Mycobacterium tuberculosis sadH Putative oxidoreductase SadH

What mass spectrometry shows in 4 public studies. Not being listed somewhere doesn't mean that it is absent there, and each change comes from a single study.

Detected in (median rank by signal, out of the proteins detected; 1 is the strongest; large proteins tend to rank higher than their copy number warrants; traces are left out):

  cultured cells	#1400 of 2600 (3 studies, 1400 to 1800)

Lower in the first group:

  acid stress pH 4.5 vs pH 6.5, in cell lysate of Mycobacterium tuberculosis clinical isolate S169 cultures: 3.4× (n=3)
  streptomycin and telaprevir vs streptomycin alone, in cell pellets of Mycobacterium tuberculosis cultures: 1.5× (n=3)